**Sus scrofa A1BG Alpha-1B-glycoprotein**

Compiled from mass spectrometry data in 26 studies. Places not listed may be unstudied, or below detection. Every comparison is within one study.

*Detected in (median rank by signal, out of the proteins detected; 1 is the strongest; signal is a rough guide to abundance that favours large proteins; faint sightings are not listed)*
• cerebrospinal fluid: rank 37 of 740 (1 study)
• right atrium: rank 100 of 5200 (1 study)
• blood serum: rank 28 of 320 (1 study)
• fermented sausage (Sus scrofa with Lactococcus lactis): rank 88 of 1900 (1 study)
• left ventricle: rank 160 of 5000 (1 study)
• right ventricle: rank 160 of 5000 (1 study)
• breast: rank 110 of 2200 (1 study)
• left atrium: rank 180 of 5200 (1 study)
• lung upper lobe: rank 140 of 2900 (1 study)
• lung: rank 230 of 4600 (1 study)
• lung lower lobe: rank 220 of 3200 (1 study)
• distal colon: rank 340 of 3200 (1 study)
• stomach pylorus: rank 370 of 3000 (1 study)
• artery: rank 330 of 2100 (1 study)
• heart left ventricle: rank 360 of 2400 (2 studies)
• heart: rank 420 of 2400 (1 study)
• pituitary gland: rank 760 of 6400 (1 study)
• lung: rank 620 of 4200 (2 studies, 120 to 1100)
• ileum: rank 570 of 3300 (1 study)
• proximal colon: rank 630 of 3500 (1 study)
• duodenum: rank 670 of 3500 (1 study)
• skeletal muscle: rank 490 of 1900 (2 studies, 400 to 590)
• cecum: rank 710 of 3500 (1 study)
• endometrium: rank 930 of 5100 (1 study)
• pancreas: rank 1000 of 6000 (1 study)
• liver: rank 980 of 3700 (2 studies, 490 to 1500)
• jejunum: rank 940 of 3500 (1 study)
• skeletal muscle: rank 550 of 780 (1 study)
• kidney: rank 1300 of 3300 (1 study)
• granulosa cells: rank 2500 of 4300 (1 study)

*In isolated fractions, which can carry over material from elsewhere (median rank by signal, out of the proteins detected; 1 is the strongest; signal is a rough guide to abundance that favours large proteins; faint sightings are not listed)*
• blood plasma, depleted of abundant proteins: rank 31 of 1100 (1 study)
• blood serum, depleted of abundant proteins: rank 39 of 390 (1 study)
• gastric parietal cells, stimulation-associated vesicles: rank 460 of 2400 (1 study)
• gastric parietal cells, tubulovesicles: rank 510 of 2400 (1 study)
• kidney, cytosol: rank 460 of 1600 (1 study)
• artery, decellularized extracellular matrix: rank 630 of 2400 (1 study)